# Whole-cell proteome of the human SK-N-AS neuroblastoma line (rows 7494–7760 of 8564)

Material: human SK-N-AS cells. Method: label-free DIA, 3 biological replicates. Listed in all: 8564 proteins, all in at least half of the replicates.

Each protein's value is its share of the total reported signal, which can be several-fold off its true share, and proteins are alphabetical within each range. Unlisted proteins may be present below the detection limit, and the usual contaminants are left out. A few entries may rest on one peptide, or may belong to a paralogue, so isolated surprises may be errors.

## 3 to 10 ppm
  ABHD4 – (Lyso)-N-acylphosphatidylethanolamine lipase [Q8TB40]
  ACOT11 – Acyl-coenzyme A thioesterase 11 [Q8WXI4]
  ADAT2 – tRNA-specific adenosine deaminase 2 [Q7Z6V5]
  ADGRG6 – Adhesion G-protein coupled receptor G6 [Q86SQ4]
  AMACR – Alpha-methylacyl-CoA racemase [Q9UHK6]
  AMPD3 – AMP deaminase 3 [Q01432]
  ANKRD46 – Ankyrin repeat domain-containing protein 46 [Q86W74]
  APBA3 – Amyloid-beta A4 precursor protein-binding family A member 3 [O96018]
  ARHGAP32 – Rho GTPase-activating protein 32 [A7KAX9]
  ARHGAP39 – Rho GTPase-activating protein 39 [Q9C0H5]
  ARL13B – ADP-ribosylation factor-like protein 13B [Q3SXY8]
  ARMCX4 – Armadillo repeat-containing X-linked protein 4 [Q5H9R4]
  ATG4C – Cysteine protease ATG4C [Q96DT6]
  BAIAP2L1 – BAR/IMD domain-containing adapter protein 2-like 1 [Q9UHR4]
  BRD1 – Bromodomain-containing protein 1 [O95696]
  BST2 – Bone marrow stromal antigen 2 [Q10589]
  C11orf97 – Uncharacterized protein C11orf97 [A0A1B0GVM6]
  CAMK1 – Calcium/calmodulin-dependent protein kinase type 1 [Q14012]
  CDC42SE2 – CDC42 small effector protein 2 [Q9NRR3]
  CHPF – Chondroitin sulfate synthase 2 [Q8IZ52]
  CIB1 – Calcium and integrin-binding protein 1 [Q99828]
  COL25A1 – Collagen alpha-1(XXV) chain [Q9BXS0]
  COQ10A/COQ10B – Coenzyme Q-binding protein COQ10 homolog A, mitochondrial [Q96MF6]
  DAPK1 – Death-associated protein kinase 1 [P53355]
  DGAT1 – Diacylglycerol O-acyltransferase 1 [O75907]
  DHRS3 – Short-chain dehydrogenase/reductase 3 [O75911]
  DIAPH3 – Protein diaphanous homolog 3 [Q9NSV4]
  DMD – Dystrophin [P11532]
  DNA2 – DNA replication ATP-dependent helicase/nuclease DNA2 [P51530]
  DOCK6 – Dedicator of cytokinesis protein 6 [Q96HP0]
  DONSON – Protein downstream neighbor of Son [Q9NYP3]
  EDIL3 – EGF-like repeat and discoidin I-like domain-containing protein 3 [O43854]
  FAM98C – Protein FAM98C [Q17RN3]
  FAS – Tumor necrosis factor receptor superfamily member 6 [P25445]
  FBXO30 – F-box only protein 30 [Q8TB52]
  FOXJ2 – Forkhead box protein J2 [Q9P0K8]
  FXYD5 – FXYD domain-containing ion transport regulator 5 [Q96DB9]
  FZR1 – Fizzy-related protein homolog [Q9UM11]
  GID4 – Glucose-induced degradation protein 4 homolog [Q8IVV7]
  GMIP – GEM-interacting protein [Q9P107]
  GUCY1B1 – Guanylate cyclase soluble subunit beta-1 [Q02153]
  HLA-B – HLA class I histocompatibility antigen, B alpha chain [P01889]
  ING4 – Inhibitor of growth protein 4 [Q9UNL4]
  LAD1 – Ladinin-1 [O00515]
  LAMA3 – Laminin subunit alpha-3 [Q16787]
  LCP2 – Lymphocyte cytosolic protein 2 [Q13094]
  LY6E – Lymphocyte antigen 6E [Q16553]
  MACIR – Macrophage immunometabolism regulator [Q96GV9]
  MAP3K1 – Mitogen-activated protein kinase kinase kinase 1 [Q13233]
  MAPK13 – Mitogen-activated protein kinase 13 [O15264]
  MBTPS2 – Membrane-bound transcription factor site-2 protease [O43462]
  MED26 – Mediator of RNA polymerase II transcription subunit 26 [O95402]
  MIS18BP1 – Mis18-binding protein 1 [Q6P0N0]
  MLX – Max-like protein X [Q9UH92]
  MSL2 – E3 ubiquitin-protein ligase MSL2 [Q9HCI7]
  MTMR10 – Myotubularin-related protein 10 [Q9NXD2]
  MTUS1 – Microtubule-associated tumor suppressor 1 [Q9ULD2]
  NR2C1 – Nuclear receptor subfamily 2 group C member 1 [P13056]
  PABIR1 – PPP2R1A-PPP2R2A-interacting phosphatase regulator 1 [Q96E09]
  PALD1 – Paladin [Q9ULE6]
  PCNX3 – Pecanex-like protein 3 [Q9H6A9]
  PDK3 – [Pyruvate dehydrogenase (acetyl-transferring)] kinase isozyme 3, mitochondrial [Q15120]
  PDLIM3 – PDZ and LIM domain protein 3 [Q53GG5]
  PHKA2 – Phosphorylase b kinase regulatory subunit alpha, liver isoform [P46019]
  PLCB4 – 1-phosphatidylinositol 4,5-bisphosphate phosphodiesterase beta-4 [Q15147]
  POT1 – Protection of telomeres protein 1 [Q9NUX5]
  PPP1R13L – RelA-associated inhibitor [Q8WUF5]
  PRDM10 – PR domain zinc finger protein 10 [Q9NQV6]
  PTER – N-acetyltaurine hydrolase [Q96BW5]
  PTP4A1 – Protein tyrosine phosphatase type IVA 1 [Q93096]
  PTPRN – Receptor-type tyrosine-protein phosphatase-like N [Q16849]
  R3HDM2 – R3H domain-containing protein 2 [Q9Y2K5]
  RBM20 – RNA-binding protein 20 [Q5T481]
  RCCD1 – RCC1 domain-containing protein 1 [A6NED2]
  RLIM – E3 ubiquitin-protein ligase RLIM [Q9NVW2]
  RNASET2 – Ribonuclease T2 [O00584]
  RNF216 – E3 ubiquitin-protein ligase RNF216 [Q9NWF9]
  RNF6 – E3 ubiquitin-protein ligase RNF6 [Q9Y252]
  RREB1 – Ras-responsive element-binding protein 1 [Q92766]
  RTN1 – Reticulon-1 [Q16799]
  SALL1 – Sal-like protein 1 [Q9NSC2]
  SCAPER – S phase cyclin A-associated protein in the endoplasmic reticulum [Q9BY12]
  SCEL – Sciellin [O95171]
  SCMH1 – Polycomb protein SCMH1 [Q96GD3]
  SEPTIN1 – Septin-1 [J3KNL2]
  SFR1 – Swi5-dependent recombination DNA repair protein 1 homolog [Q86XK3]
  SHFL – Shiftless antiviral inhibitor of ribosomal frameshifting protein [Q9NUL5]
  SHROOM1 – Protein Shroom1 [Q2M3G4]
  SKA1 – SKA complex subunit 1 [Q96BD8]
  SLC25A40 – Mitochondrial glutathione transporter SLC25A40 [Q8TBP6]
  SPAG1 – Sperm-associated antigen 1 [Q07617]
  SSH3 – Protein phosphatase Slingshot homolog 3 [Q8TE77]
  STC2 – Stanniocalcin-2 [O76061]
  TCEAL8 – Transcription elongation factor A protein-like 8 [Q8IYN2]
  TENM4 – Teneurin-4 [Q6N022]
  THEMIS – Protein THEMIS [Q8N1K5]
  TMLHE – Trimethyllysine dioxygenase, mitochondrial [Q9NVH6]
  TPD52L1 – Tumor protein D53 [Q16890]
  TRAF7 – E3 ubiquitin-protein ligase TRAF7 [Q6Q0C0]
  TRIM62 – E3 ubiquitin-protein ligase TRIM62 [Q9BVG3]
  TTC33 – Tetratricopeptide repeat protein 33 [Q6PID6]
  USF3 – Basic helix-loop-helix domain-containing protein USF3 [Q68DE3]
  USP30 – Ubiquitin carboxyl-terminal hydrolase 30 [Q70CQ3]
  XRCC3 – DNA repair protein XRCC3 [O43542]
  ZBTB1 – Zinc finger and BTB domain-containing protein 1 [Q9Y2K1]
  ZBTB14 – Zinc finger and BTB domain-containing protein 14 [O43829]
  ZNF696 – Zinc finger protein 696 [Q9H7X3]

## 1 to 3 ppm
  ABCD1 – ATP-binding cassette sub-family D member 1 [P33897]
  ABHD6 – Monoacylglycerol lipase ABHD6 [Q9BV23]
  AFMID – Kynurenine formamidase [Q63HM1]
  AHCYL2 – Adenosylhomocysteinase 3 [Q96HN2]
  ALDH1L2 – Mitochondrial 10-formyltetrahydrofolate dehydrogenase [Q3SY69]
  ALG12 – Dol-P-Man:Man(7)GlcNAc(2)-PP-Dol alpha-1,6-mannosyltransferase [Q9BV10]
  ALKBH3 – Alpha-ketoglutarate-dependent dioxygenase alkB homolog 3 [Q96Q83]
  ANKRD11 – Ankyrin repeat domain-containing protein 11 [Q6UB99]
  ANO8 – Anoctamin-8 [Q9HCE9]
  AP5Z1 – AP-5 complex subunit zeta-1 [O43299]
  ARHGEF6 – Rho guanine nucleotide exchange factor 6 [Q15052]
  ARMC5 – Armadillo repeat-containing protein 5 [Q96C12]
  ARV1 – Protein ARV1 [Q9H2C2]
  ATP7B – Copper-transporting ATPase 2 [P35670]
  BCOR – BCL-6 corepressor [Q6W2J9]
  C11orf54 – Ester hydrolase C11orf54 [Q9H0W9]
  CALHM2 – Calcium homeostasis modulator protein 2 [Q9HA72]
  CARD8 – Caspase recruitment domain-containing protein 8 [Q9Y2G2]
  CASP10 – Caspase-10 [Q92851]
  CCDC138 – Coiled-coil domain-containing protein 138 [Q96M89]
  CD1B – T-cell surface glycoprotein CD1b [P29016]
  CEBPG – CCAAT/enhancer-binding protein gamma [P53567]
  CENPP – Centromere protein P [Q6IPU0]
  CES2 – Cocaine esterase [O00748]
  CHCHD6 – MICOS complex subunit MIC25 [Q9BRQ6]
  CHTF8 – Chromosome transmission fidelity protein 8 homolog [P0CG13]
  CLSTN1 – Calsyntenin-1 [O94985]
  CMC4 – Cx9C motif-containing protein 4 [P56277]
  COBLL1 – Cordon-bleu protein-like 1 [Q53SF7]
  COL7A1 – Collagen alpha-1(VII) chain [Q02388]
  COQ4 – Ubiquinone biosynthesis protein COQ4 homolog, mitochondrial [Q9Y3A0]
  CTBS – Di-N-acetylchitobiase [Q01459]
  CWF19L2 – CWF19-like protein 2 [Q2TBE0]
  DDX11 – ATP-dependent DNA helicase DDX11 [Q96FC9]
  DDX12P – Putative ATP-dependent DNA helicase DDX12 [Q92771]
  DEF6 – Differentially expressed in FDCP 6 homolog [Q9H4E7]
  DEPTOR – DEP domain-containing mTOR-interacting protein [Q8TB45]
  DGCR2 – Integral membrane protein DGCR2/IDD [P98153]
  DSTYK – Dual serine/threonine and tyrosine protein kinase [Q6XUX3]
  DUSP19 – Dual specificity protein phosphatase 19 [Q8WTR2]
  EEF1AKMT2 – EEF1A lysine methyltransferase 2 [Q5JPI9]
  ELOVL4 – Very long chain fatty acid elongase 4 [Q9GZR5]
  ELOVL6 – Very long chain fatty acid elongase 6 [Q9H5J4]
  ESRP2 – Epithelial splicing regulatory protein 2 [Q9H6T0]
  ETS1 – Protein C-ets-1 [P14921]
  FAM118B – Protein FAM118B [Q9BPY3]
  FAM234B – Protein FAM234B [A2RU67]
  FAT4 – Protocadherin Fat 4 [Q6V0I7]
  FBXO4 – F-box only protein 4 [Q9UKT5]
  FCHO1 – F-BAR domain only protein 1 [O14526]
  FIG4 – Polyphosphoinositide phosphatase [Q92562]
  FOXN3/FOXN2 – Forkhead box protein N3 [O00409]
  FZD6 – Frizzled-6 [O60353]
  GIMAP6 – GTPase IMAP family member 6 [Q6P9H5]
  GLI3 – Transcriptional activator GLI3 [P10071]
  GPSM2 – G-protein-signaling modulator 2 [P81274]
  HERPUD1 – Homocysteine-responsive endoplasmic reticulum-resident ubiquitin-like domain member 1 protein [Q15011]
  HOXD8 – Homeobox protein Hox-D8 [P13378]
  HPGD – 15-hydroxyprostaglandin dehydrogenase [NAD(+)] [P15428]
  HYCC2 – Hyccin 2 [Q8IXS8]
  INSM2 – Insulinoma-associated protein 2 [Q96T92]
  INTU – Protein inturned [Q9ULD6]
  IPPK – Inositol-pentakisphosphate 2-kinase [Q9H8X2]
  ISG20 – Interferon-stimulated gene 20 kDa protein [Q96AZ6]
  ITPR3 – Inositol 1,4,5-trisphosphate-gated calcium channel ITPR3 [Q14573]
  KBTBD11 – Kelch repeat and BTB domain-containing protein 11 [O94819]
  KLF3 – Krueppel-like factor 3 [P57682]
  KMT5A – N-lysine methyltransferase KMT5A [Q9NQR1]
  LCK – Tyrosine-protein kinase Lck [P06239]
  LETMD1 – LETM1 domain-containing protein 1 [Q6P1Q0]
  MAP3K4 – Mitogen-activated protein kinase kinase kinase 4 [Q9Y6R4]
  MBNL3 – Muscleblind-like protein 3 [Q9NUK0]
  MEGF9 – Multiple epidermal growth factor-like domains protein 9 [Q9H1U4]
  MFSD8 – Major facilitator superfamily domain-containing protein 8 [A0A286YER2]
  MINK1 – Misshapen-like kinase 1 [Q8N4C8]
  MKRN3 – E3 ubiquitin-protein ligase makorin-3 [Q13064]
  MON1B – Vacuolar fusion protein MON1 homolog B [Q7L1V2]
  MPHOSPH9 – M-phase phosphoprotein 9 [Q99550]
  MTERF4 – Transcription termination factor 4, mitochondrial [Q7Z6M4]
  MTG2 – Mitochondrial ribosome-associated GTPase 2 [Q9H4K7]
  N4BP2 – NEDD4-binding protein 2 [Q86UW6]
  NAGA – Alpha-N-acetylgalactosaminidase [P17050]
  NCOA1 – Nuclear receptor coactivator 1 [Q15788]
  NDST1 – Bifunctional heparan sulfate N-deacetylase/N-sulfotransferase 1 [P52848]
  NETO2 – Neuropilin and tolloid-like protein 2 [Q8NC67]
  NEURL4 – Neuralized-like protein 4 [Q96JN8]
  NFYB – Nuclear transcription factor Y subunit beta [P25208]
  NPEPL1 – Probable aminopeptidase NPEPL1 [Q8NDH3]
  NR1H2 – Oxysterols receptor LXR-beta [P55055]
  NSUN3 – tRNA (cytosine(34)-C(5))-methyltransferase, mitochondrial [Q9H649]
  ODF2 – Outer dense fiber protein 2 [Q5BJF6]
  OMA1 – Metalloendopeptidase OMA1, mitochondrial [Q96E52]
  ORAI1 – Calcium release-activated calcium channel protein 1 [Q96D31]
  PAG1 – Phosphoprotein associated with glycosphingolipid-enriched microdomains 1 [Q9NWQ8]
  PALM – Paralemmin-1 [O75781]
  PATZ1 – POZ-, AT hook-, and zinc finger-containing protein 1 [Q9HBE1]
  PCGF3 – Polycomb group RING finger protein 3 [Q3KNV8]
  PCMTD1 – Protein-L-isoaspartate O-methyltransferase domain-containing protein 1 [Q96MG8]
  PDK1 – [Pyruvate dehydrogenase (acetyl-transferring)] kinase isozyme 1, mitochondrial [Q15118]
  PHF12 – PHD finger protein 12 [Q96QT6]
  PIK3R3 – Phosphatidylinositol 3-kinase regulatory subunit gamma [Q92569]
  PLEKHG4 – Puratrophin-1 [Q58EX7]
  PMS2 – Mismatch repair endonuclease PMS2 [P54278]
  PPP2R3B – Serine/threonine-protein phosphatase 2A regulatory subunit B'' subunit beta [Q9Y5P8]
  RAB6B – Ras-related protein Rab-6B [Q9NRW1]
  RAC3 – Ras-related C3 botulinum toxin substrate 3 [P60763]
  RADX – RPA-related protein RADX [Q6NSI4]
  RAF1 – RAF proto-oncogene serine/threonine-protein kinase [P04049]
  RAI14 – Ankycorbin [Q9P0K7]
  RALGAPA2 – Ral GTPase-activating protein subunit alpha-2 [Q2PPJ7]
  RAP1GAP2 – Rap1 GTPase-activating protein 2 [Q684P5]
  RASA3 – Ras GTPase-activating protein 3 [Q14644]
  RASSF7 – Ras association domain-containing protein 7 [Q02833]
  RAVER2 – Ribonucleoprotein PTB-binding 2 [Q9HCJ3]
  RBL2 – Retinoblastoma-like protein 2 [Q08999]
  RCHY1 – RING finger and CHY zinc finger domain-containing protein 1 [Q96PM5]
  REEP6 – Receptor expression-enhancing protein 6 [Q96HR9]
  RELL1 – RELT-like protein 1 [Q8IUW5]
  RERE – Arginine-glutamic acid dipeptide repeats protein [Q9P2R6]
  RGP1 – RAB6A-GEF complex partner protein 2 [Q92546]
  RNF123 – E3 ubiquitin-protein ligase RNF123 [Q5XPI4]
  RUBCN – Run domain Beclin-1-interacting and cysteine-rich domain-containing protein [Q92622]
  SAMD9L – Sterile alpha motif domain-containing protein 9-like [Q8IVG5]
  SDC4 – Syndecan-4 [P31431]
  SELENOO – Protein adenylyltransferase SelO, mitochondrial [Q9BVL4]
  SEMA3A – Semaphorin-3A [Q14563]
  SENP7 – Sentrin-specific protease 7 [Q9BQF6]
  SETX – Probable helicase senataxin [Q7Z333]
  SGMS1 – Phosphatidylcholine:ceramide cholinephosphotransferase 1 [Q86VZ5]
  SGO2 – Shugoshin 2 [Q562F6]
  SIVA1 – Apoptosis regulatory protein Siva [O15304]
  SLC11A2 – Natural resistance-associated macrophage protein 2 [P49281]
  SLC1A4 – Neutral amino acid transporter A [P43007]
  SLC27A1 – Long-chain fatty acid transport protein 1 [Q6PCB7]
  SLC2A3 – Solute carrier family 2, facilitated glucose transporter member 3 [P11169]
  SLC44A2 – Choline transporter-like protein 2 [Q8IWA5]
  SMARCD3 – SWI/SNF-related matrix-associated actin-dependent regulator of chromatin subfamily D member 3 [Q6STE5]
  SNX21 – Sorting nexin-21 [Q969T3]
  SNX29 – Sorting nexin-29 [Q8TEQ0]
  SP140L – Nuclear body protein SP140-like protein [Q9H930]
  SPTBN2 – Spectrin beta chain, non-erythrocytic 2 [O15020]
  ST3GAL2 – CMP-N-acetylneuraminate-beta-galactosamide-alpha-2,3-sialyltransferase 2 [Q16842]
  SULT1A3/SULT1A4 – Sulfotransferase 1A3 [P0DMM9]
  TCHP – Trichoplein keratin filament-binding protein [Q9BT92]
  TEP1 – Telomerase protein component 1 [Q99973]
  TGFBR2 – TGF-beta receptor type-2 [P37173]
  TMEM9B – Transmembrane protein 9B [Q9NQ34]
  TPST1 – Protein-tyrosine sulfotransferase 1 [O60507]
  UBE3B – Ubiquitin-protein ligase E3B [Q7Z3V4]
  ULK1 – Serine/threonine-protein kinase ULK1 [O75385]
  UPP1 – Uridine phosphorylase 1 [Q16831]
  USP12 – Ubiquitin carboxyl-terminal hydrolase 12 [O75317]
  WDFY2 – WD repeat and FYVE domain-containing protein 2 [Q96P53]
  WDFY3 – WD repeat and FYVE domain-containing protein 3 [Q8IZQ1]
  WDTC1 – WD and tetratricopeptide repeats protein 1 [Q8N5D0]
  ZCCHC4 – rRNA N(6)-adenosine-methyltransferase ZCCHC4 [Q9H5U6]
  ZER1 – Protein zer-1 homolog [Q7Z7L7]
  ZNF189 – Zinc finger protein 189 [O75820]
  ZNF689 – Zinc finger protein 689 [Q96CS4]
  ZNF8 – Zinc finger protein 8 [P17098]